Nuclear mitotic apparatus protein 1 (NUMA1) in Homo sapiens (entries 1 to 283 of 1419)

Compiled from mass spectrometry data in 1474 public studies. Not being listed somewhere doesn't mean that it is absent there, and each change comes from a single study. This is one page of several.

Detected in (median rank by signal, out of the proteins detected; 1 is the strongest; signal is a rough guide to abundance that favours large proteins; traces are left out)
  embryoid bodies — rank 11 of 7200 (1 study)
  iPSC-derived neuronal cells — rank 23 of 7600 (1 study)
  iPSC-derived neural cells — rank 24 of 8300 (1 study)
  KBM-7 cells — rank 25 of 7500 (1 study)
  TT cells — rank 28 of 8100 (1 study)
  1BR3-hTERT cells — rank 29 of 7400 (1 study)
  MCF7 and T47D cells — rank 30 of 7400 (1 study)
  NCM460 cells — rank 14 of 1300 (1 study)
  ABC-1 cells — rank 24 of 3300 (1 study)
  ovarian clear cell carcinoma cells — rank 34 of 6100 (1 study)
  SK-N-BE(2) cells (Homo sapiens with Human alphaherpesvirus 3) — rank 33 of 5600 (1 study)
  tumor — rank 37 of 6200 (1 study)
  OCI-Ly1 cells — rank 42 of 7900 (1 study)
  D283 Med cells — rank 47 of 9600 (1 study)
  JJN-3 cells — rank 45 of 8400 (1 study)
  mesangial cells — rank 44 of 6800 (1 study)
  acute myeloid leukemia cells — rank 35 of 4300 (1 study)
  451Lu cells — rank 34 of 4000 (1 study)
  CD34+ hematopoietic stem/progenitor cells — rank 48 of 7000 (1 study)
  CHME3 cells — rank 36 of 3800 (1 study)
  RC-K8 cells — rank 52 of 7800 (1 study)
  stem cell-derived cerebral organoids — rank 47 of 5600 (1 study)
  NCI-H929 cells — rank 59 of 8500 (1 study)
  COR-L24 cells — rank 64 of 8500 (1 study)
  HLE-B3 cells — rank 48 of 4600 (1 study)
  mammary xenograft tumor (Homo sapiens with Mus musculus) — rank 64 of 8100 (1 study)
  SW1710 cells — rank 39 of 2500 (1 study)
  LM2 cells — rank 68 of 7400 (1 study)
  synovial membrane — rank 67 of 7000 (1 study)
  HaCaT cells (Homo sapiens with Human alphaherpesvirus 1) — rank 62 of 5800 (1 study)
  giant cell tumor of bone cells — rank 70 of 7000 (1 study)
  urinary bladder — rank 33 of 1600 (1 study)
  VM-Cub-1 cells — rank 41 of 2400 (1 study)
  iPSC-derived retinal pigment epithelium — rank 73 of 7600 (1 study)
  Ewing sarcoma xenograft tumors (Homo sapiens with Mus musculus) — rank 63 of 5600 (1 study)
  TEX cells — rank 70 of 6800 (1 study)
  HBLAK cells — rank 42 of 2400 (1 study)
  cancer cell lines — rank 72 of 6900 (2 studies, 46 to 98)
  A549-hACE2 cells (Homo sapiens with Severe acute respiratory syndrome coronavirus 2) — rank 72 of 6700 (1 study)
  A549-hACE2 cells — rank 72 of 6700 (1 study)
  RH36 cells — rank 60 of 4300 (1 study)
  osteosarcoma cells — rank 78 of 7100 (1 study)
  luminal progenitor cells — rank 72 of 5800 (1 study)
  LNCaP AI cells — rank 78 of 6700 (1 study)
  iris — rank 50 of 2800 (1 study)
  NCI-H1568 cells — rank 81 of 7200 (1 study)
  KYSE-270 cells — rank 88 of 8300 (1 study)
  pancreatic neuroendocrine neoplasm — rank 83 of 7000 (1 study)
  RS4;11 cells — rank 76 of 5800 (1 study)
  Patu-T cells — rank 54 of 2800 (1 study)
  KMS-34 cells — rank 71 of 4700 (1 study)
  fibroblasts (Homo sapiens with Murine respirovirus) — rank 89 of 7300 (1 study)
  SK-N-SH cells (Homo sapiens with Severe acute respiratory syndrome coronavirus 2) — rank 71 of 4600 (1 study)
  MCF7-TR cells — rank 38 of 1300 (1 study)
  SW480 and SW620 cells — rank 65 of 3700 (1 study)
  KG-1a cells — rank 86 of 6000 (1 study)
  CD4+CCR6+ T cells — rank 79 of 5000 (1 study)
  MDA-MB-468 cells — rank 85 of 5600 (5 studies, 69 to 380)
  OMM2.3 cells — rank 66 of 3300 (1 study)
  TIG-3 cells — rank 94 of 6700 (1 study)
  SU.86.86 cells — rank 100 of 7900 (1 study)
  Hs 578T cells — rank 92 of 5600 (2 studies, 85 to 99)
  KM12L4a cells — rank 94 of 5600 (1 study)
  HFFF-TERT fibroblasts (Homo sapiens with human cytomegalovirus) — rank 96 of 5800 (1 study)
  SNU-C5 cells (Homo sapiens with Escherichia coli) — rank 120 of 9100 (1 study)
  thymus — rank 72 of 3100 (1 study)
  BT-549 cells — rank 100 of 5900 (4 studies, 56 to 620)
  HCA2 fibroblasts — rank 60 of 2000 (1 study)
  HFFF-TERT fibroblasts — rank 110 of 6900 (2 studies, 66 to 160)
  ME-1 cells — rank 100 of 5800 (1 study)
  bladder cancer cell lines — rank 95 of 4900 (1 study)
  HSMM-C3 cells — rank 89 of 4100 (1 study)
  iPSC-derived cardioids — rank 94 of 4600 (1 study)
  MDA-MB-231-LM2 cells — rank 100 of 5600 (1 study)
  LS180 cells — rank 150 of 11000 (1 study)
  retinal pigment epithelium — rank 120 of 7100 (1 study)
  MEL202 R625G-DEG cells — rank 130 of 7900 (1 study)
  SNU-C5 cells — rank 130 of 8000 (1 study)
  pericytes (Homo sapiens with Severe acute respiratory syndrome coronavirus 2) — rank 120 of 6500 (1 study)
  LS1034 cells — rank 130 of 7900 (1 study)
  HFFF-TERT fibroblasts (Homo sapiens with Vaccinia virus) — rank 120 of 6900 (2 studies, 74 to 180)
  A549 cells (Homo sapiens with Human adenovirus C serotype 5) — rank 110 of 5600 (1 study)
  pericytes (Homo sapiens with Human immunodeficiency virus 1 with Severe acute respiratory syndrome coronavirus 2) — rank 120 of 6500 (1 study)
  SUIT-2.028 cells — rank 66 of 1700 (1 study)
  regulatory T cells — rank 89 of 3100 (1 study)
  VCaP cells — rank 130 of 6300 (2 studies, 34 to 220)
  PNT1A cells — rank 120 of 5300 (1 study)
  A549 cells (Homo sapiens with Simian adenovirus Y25 with Severe acute respiratory syndrome coronavirus 2) — rank 130 of 6400 (1 study)
  ERα-CALUX cells — rank 120 of 4700 (1 study)
  iPS cells — rank 97 of 3400 (5 studies, 67 to 1300)
  N/TERT-1 keratinocytes — rank 140 of 6900 (1 study)
  peripheral blood AML blasts — rank 130 of 5500 (1 study)
  spleen — rank 98 of 3200 (1 study)
  HFFF2 cells — rank 140 of 6700 (1 study)
  AC16 cells (Homo sapiens with Severe acute respiratory syndrome coronavirus 2) — rank 110 of 4400 (1 study)
  peripheral blood mononuclear cells — rank 130 of 5900 (5 studies, 40 to 1400)
  CuFi-5 cells — rank 110 of 3700 (1 study)
  craniopharyngioma — rank 110 of 3600 (1 study)
  fibroblasts (Homo sapiens with Human betaherpesvirus 5) — rank 150 of 6900 (1 study)
  conventional CD4+ T cells — rank 100 of 3000 (1 study)
  peripheral blood leukocytes — rank 120 of 4100 (1 study)
  pleura — rank 140 of 5500 (1 study)
  naive T cells — rank 140 of 5400 (1 study)
  SNU-423 cells — rank 150 of 6600 (1 study)
  bone marrow stromal stem cells — rank 120 of 3700 (1 study)
  U1 cells (Homo sapiens with Human immunodeficiency virus 1) — rank 150 of 6400 (1 study)
  Ewing sarcoma cells — rank 160 of 7300 (1 study)
  lymphoblastoid cells — rank 120 of 3600 (2 studies, 37 to 200)
  cultured breast cell line — rank 160 of 6900 (1 study)
  naive pluripotent stem cells — rank 130 of 4300 (1 study)
  gastric cancer cell lines — rank 170 of 7500 (1 study)
  peripheral blood leukemia cells — rank 150 of 5600 (3 studies, 140 to 160)
  embryonic stem cells — rank 170 of 7100 (6 studies, 92 to 1600)
  renal proximal tubular epithelial cells — rank 170 of 7500 (1 study)
  Caco-2 cells (Homo sapiens with Severe acute respiratory syndrome coronavirus 2) — rank 140 of 5200 (3 studies, 64 to 230)
  BxPC-3 cells — rank 120 of 3300 (3 studies, 110 to 260)
  renal proximal tubular epithelial cells (Homo sapiens with BK polyomavirus) — rank 180 of 7500 (1 study)
  iPSC-derived podocytes — rank 120 of 3400 (1 study)
  medulloblastoma — rank 180 of 7700 (2 studies, 110 to 250)
  HEK293T cells (Homo sapiens with Human immunodeficiency virus 1) — rank 58 of 800 (1 study)
  HEK293T cells (Homo sapiens with Human immunodeficiency virus 2) — rank 60 of 820 (1 study)
  induced regulatory T cells — rank 120 of 3500 (1 study)
  UM-UC-3 cells — rank 140 of 4100 (2 studies, 69 to 200)
  pericytes — rank 170 of 6500 (1 study)
  293T cells (Homo sapiens with Severe acute respiratory syndrome coronavirus 2) — rank 180 of 7600 (1 study)
  urothelial cells — rank 180 of 7500 (1 study)
  pluripotent stem cell-derived neurons — rank 140 of 4100 (1 study)
  urothelial cells (Homo sapiens with BK polyomavirus) — rank 190 of 7500 (1 study)
  prostate tumor xenograft — rank 86 of 1500 (1 study)
  CD3+ T cells — rank 120 of 3100 (1 study)
  CD34+ bone marrow cells — rank 140 of 4100 (1 study)
  metastatic tumor — rank 100 of 2100 (1 study)
  HK-2 cells (Homo sapiens with Severe acute respiratory syndrome coronavirus 2) — rank 150 of 4300 (1 study)
  memory T cells — rank 170 of 5500 (1 study)
  SW1990 cells — rank 190 of 7000 (1 study)
  LNCaP cells — rank 180 of 6000 (7 studies, 40 to 1100)
  DKFZ-BT66 cells — rank 180 of 5700 (1 study)
  astrocytes (Homo sapiens with Human immunodeficiency virus 1 with Severe acute respiratory syndrome coronavirus 2) — rank 180 of 5600 (1 study)
  lentoid bodies — rank 220 of 8700 (1 study)
  HEL92.1.7 cells — rank 180 of 5800 (1 study)
  JeKo-1 cells — rank 180 of 5500 (1 study)
  1321N1 cells — rank 250 of 11000 (1 study)
  SET-2 cells — rank 190 of 5900 (1 study)
  osteoblasts — rank 210 of 7100 (1 study)
  umbilical cord blood — rank 120 of 2200 (1 study)
  breast cell lines — rank 120 of 2300 (1 study)
  ovarian carcinoma — rank 170 of 4400 (1 study)
  SU-DIPGXIII cells — rank 130 of 2600 (1 study)
  PEO1 cells — rank 210 of 6300 (1 study)
  HCCLM3 cells — rank 200 of 5800 (1 study)
  ovarian tumor — rank 230 of 7300 (3 studies, 100 to 460)
  SF188 cells — rank 140 of 2800 (1 study)
  MOLT-4 cells — rank 200 of 5600 (2 studies, 100 to 300)
  Burkitt lymphoma tumor — rank 190 of 4900 (1 study)
  DKFZ-BT40 cells — rank 200 of 5600 (1 study)
  MD55A3 cells — rank 240 of 7700 (1 study)
  stem cell-derived cardiomyocyte aggregates — rank 170 of 4000 (1 study)
  activated CD4+ T cells — rank 160 of 3400 (1 study)
  T-ALL cells — rank 200 of 4800 (2 studies, 92 to 300)
  EOL-1 cells — rank 220 of 5900 (1 study)
  medulloblastoma tumor — rank 270 of 8300 (1 study)
  pancreatic islets — rank 200 of 4700 (3 studies, 180 to 1000)
  iPSC-derived astrocytes (Homo sapiens with JC polyomavirus) — rank 260 of 7600 (1 study)
  SK-N-SH cells — rank 170 of 3300 (1 study)
  Kasumi-1 cells — rank 200 of 4500 (3 studies, 65 to 2000)
  GP2d cells — rank 240 of 6200 (1 study)
  kidney tubulointerstitium — rank 250 of 6800 (1 study)
  ventricular zone — rank 150 of 2600 (1 study)
  dermis — rank 140 of 2300 (3 studies, 75 to 650)
  neural stem cell spheroids — rank 160 of 2600 (1 study)
  skin-derived mast cells — rank 200 of 4100 (1 study)
  A673 cells — rank 240 of 5900 (2 studies, 170 to 310)
  midbrain organoids — rank 210 of 4400 (2 studies, 140 to 270)
  fibroblasts (Homo sapiens with human cytomegalovirus) — rank 250 of 6600 (1 study)
  NB4 cells — rank 220 of 4900 (2 studies, 200 to 240)
  CD4+ T cells — rank 230 of 5200 (4 studies, 120 to 580)
  SKM-1 cells — rank 250 of 6000 (1 study)
  astrocytes (Homo sapiens with Severe acute respiratory syndrome coronavirus 2) — rank 240 of 5600 (1 study)
  MDA-MB-435 cells — rank 140 of 2000 (1 study)
  ML-2 cells — rank 250 of 5800 (1 study)
  HPB-ALL cells — rank 190 of 3200 (1 study)
  SEM cells — rank 300 of 8100 (1 study)
  adipose tissue mast cells — rank 180 of 3000 (1 study)
  iPSC-derived cardiac cells — rank 280 of 6800 (1 study)
  skin mast cells — rank 180 of 2900 (1 study)
  pancreatic cancer cell lines — rank 200 of 3500 (1 study)
  HPAC cells — rank 160 of 2400 (3 studies, 140 to 260)
  B-ALL cells — rank 140 of 1800 (1 study)
  mammary epithelial and breast cancer cell lines — rank 230 of 4300 (1 study)
  proximal tubular epithelial cells — rank 280 of 6400 (1 study)
  GSC456 glioblastoma stem cells — rank 290 of 7000 (1 study)
  enteroids — rank 280 of 6300 (1 study)
  pancreatic duct-like organoids — rank 260 of 5200 (2 studies, 170 to 340)
  MAST109 cells — rank 330 of 8700 (1 study)
  HFFF-TERT fibroblasts (Homo sapiens with Human betaherpesvirus 5) — rank 300 of 7000 (2 studies, 190 to 420)
  Hep3B2.1-7 cells — rank 290 of 6600 (1 study)
  Huh7 cells (Homo sapiens with MERS coronavirus) — rank 300 of 6900 (1 study)
  C-28/I2 cells — rank 220 of 3800 (1 study)
  293T cells — rank 270 of 5400 (2 studies, 180 to 350)
  kidney tubular epithelial cells — rank 350 of 9200 (1 study)
  SK-N-SH cells (Homo sapiens with Japanese encephalitis virus) — rank 210 of 3200 (1 study)
  NBL-S cells — rank 230 of 3900 (1 study)
  SUM159PT cells — rank 280 of 5600 (6 studies, 90 to 1900)
  EBC-1 cells — rank 260 of 5000 (2 studies, 160 to 370)
  RERF-LC-KJ cells — rank 220 of 3300 (1 study)
  H292 cells — rank 160 of 1700 (1 study)
  OCI-AML5 cells — rank 290 of 5900 (1 study)
  HFE cells — rank 160 of 1700 (1 study)
  Mast97 cells — rank 360 of 8700 (1 study)
  IMR-32 cells — rank 220 of 3200 (1 study)
  MRC-5 cells (Homo sapiens with Simian adenovirus Y25 with Severe acute respiratory syndrome coronavirus 2) — rank 300 of 5900 (1 study)
  KG-1 cells — rank 310 of 6000 (1 study)
  Panc 10.05 cells — rank 300 of 5500 (1 study)
  cultured cancer cells — rank 370 of 8300 (1 study)
  UT-7 cells — rank 310 of 5900 (1 study)
  OE33 cells — rank 270 of 4600 (2 studies, 250 to 300)
  PL-21 cells — rank 310 of 5700 (1 study)
  differentiated neural progenitor cells — rank 310 of 5900 (1 study)
  mesenchymal stem cells — rank 320 of 6300 (3 studies, 200 to 1900)
  SK-N-SH cells (Homo sapiens with West Nile virus) — rank 230 of 3200 (1 study)
  SK-OV-3 cells — rank 260 of 3900 (5 studies, 200 to 820)
  chronic lymphocytic leukemia cells — rank 260 of 3800 (3 studies, 96 to 620)
  valve interstitial cells — rank 360 of 7600 (1 study)
  skin tumor — rank 340 of 6500 (1 study)
  ALL-SIL cells — rank 240 of 3300 (1 study)
  low-density neutrophils — rank 240 of 3200 (1 study)
  bone marrow mesenchymal stem cells — rank 310 of 5500 (2 studies, 170 to 460)
  neuroblastoma cells — rank 220 of 2700 (2 studies, 31 to 410)
  A1847 cells — rank 280 of 4400 (1 study)
  NB1 cells — rank 390 of 8300 (2 studies, 22 to 760)
  MM6 cells — rank 330 of 5900 (1 study)
  urothelial tumoroids — rank 260 of 3800 (1 study)
  SD-1 cells — rank 320 of 5700 (1 study)
  low-grade serous ovarian carcinoma cell lines — rank 320 of 5500 (1 study)
  HSB-2 cells — rank 250 of 3300 (1 study)
  Mono-Mac-6 cells — rank 340 of 6000 (1 study)
  H9 embryonic stem cells — rank 300 of 4600 (1 study)
  KCNR cells — rank 410 of 8700 (1 study)
  honeycomb cyst airway — rank 260 of 3500 (1 study)
  pancreatic tumor epithelium — rank 250 of 3200 (1 study)
  Capan-2 cells — rank 220 of 2400 (3 studies, 130 to 380)
  cardiac microtissue — rank 260 of 3300 (1 study)
  iPSC-derived myoblasts — rank 340 of 5700 (1 study)
  cortical organoids — rank 310 of 4800 (5 studies, 25 to 480)
  A549 cells (Homo sapiens with Influenza A virus) — rank 380 of 7100 (4 studies, 170 to 1200)
  hTERT RPE-1 cells — rank 390 of 7100 (3 studies, 110 to 1100)
  MKL-1 cells (Homo sapiens with Merkel cell polyomavirus) — rank 290 of 3900 (1 study)
  head and neck squamous cell carcinoma tumor — rank 440 of 9200 (1 study)
  P12-ICHIKAWA cells — rank 270 of 3300 (1 study)
  RKO cells — rank 340 of 5200 (9 studies, middle half 240 to 570)
  prefrontal cortex — rank 440 of 8500 (1 study)
  1411H cells — rank 220 of 2100 (1 study)
  A549 cells (Homo sapiens with Influenza B virus) — rank 340 of 5300 (1 study)
  SCaBER cells — rank 350 of 5400 (1 study)
  PLB-985 cells — rank 370 of 5900 (1 study)
  Huh7 cells (Homo sapiens with SARS coronavirus) — rank 380 of 6500 (1 study)
  U937 cells — rank 350 of 5400 (6 studies, 37 to 2800)
  A549 cells — rank 380 of 6200 (30 studies, middle half 190 to 1100)
  HMC3 cells — rank 440 of 8100 (2 studies, 320 to 570)
  SH-SY5Y cells — rank 420 of 7100 (16 studies, middle half 62 to 560)
  SK-MEL-28 cells — rank 420 of 7000 (2 studies, 300 to 540)
  placental villi — rank 280 of 3200 (1 study)
  AsPC-1 cells — rank 320 of 4000 (3 studies, 200 to 530)
  lung tumor — rank 350 of 4700 (5 studies, 120 to 1700)
  breast tumor — rank 310 of 3700 (8 studies, middle half 250 to 420)
  HaCaT cells — rank 260 of 2500 (9 studies, middle half 230 to 490)
  LOUCY cells — rank 310 of 3600 (1 study)
  paraganglioma — rank 310 of 3500 (1 study)
  U251 cells — rank 390 of 5400 (3 studies, 330 to 1300)
  LNCaP-abl cells — rank 230 of 1900 (1 study)
  WM239A cells — rank 450 of 7200 (1 study)
  KARPAS-45 cells — rank 310 of 3400 (1 study)
  placental villi (Homo sapiens with Zika virus) — rank 300 of 3200 (1 study)
  pancreatic cancer cells — rank 420 of 6300 (3 studies, 52 to 1600)
  induced pluripotent stem cells — rank 460 of 7200 (19 studies, middle half 300 to 880)
  BJ-5ta cells — rank 430 of 6400 (1 study)
  intracellular in epithelial cells (Pseudomonas aeruginosa with Homo sapiens) — rank 350 of 4200 (1 study)
  A549 cells (Homo sapiens with Severe acute respiratory syndrome coronavirus 2) — rank 340 of 4100 (4 studies, 140 to 910)
  SUIT-2 cells — rank 260 of 2300 (2 studies, 200 to 320)
  HCT116 cells — rank 400 of 5300 (33 studies, middle half 260 to 890)
  KM12 cells — rank 400 of 5500 (2 studies, 140 to 670)
  double-positive cells — rank 420 of 5800 (1 study)
  K029A cells — rank 440 of 6600 (1 study)